**Staphylococcus aureus SAUSA300_2453 – ABC transporter, ATP-binding protein**

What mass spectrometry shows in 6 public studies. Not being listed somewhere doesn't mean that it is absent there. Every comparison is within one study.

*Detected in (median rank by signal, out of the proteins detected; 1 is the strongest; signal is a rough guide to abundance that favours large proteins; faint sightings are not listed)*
• cultured cells [#350 of 1400 (6 studies, 260 to 430)]

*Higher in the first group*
• Staphylococcus aureus USA300 LAC wild-type cells grown in TSB | 500 µM 2,2-dipyridyl (6 h) vs untreated | 2.7-fold (n=3)

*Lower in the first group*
• Staphylococcus aureus USA300 JE2 transposon mutants grown overnight in Todd Hewitt broth | Stk1 (pknB) disruption vs control sdrE disruption | 2.4-fold (n=4)
• Staphylococcus aureus USA300 Lac (JE2) cells | 6 µM L15 (5 h) vs DMSO | 2.6-fold (n=4)
• cells of Staphylococcus aureus USA300 LAC grown in TSB | 6 h vs 3 h of growth | 1.5-fold (n=4)
• cells of Staphylococcus aureus USA300 LAC grown in TSB | 16 h vs 3 h of growth | 1.7-fold (n=4)
• Staphylococcus aureus USA300 JE2 cultures in BHI broth | cefazolin (16 µg/mL) vs untreated | 3.3-fold (n=3)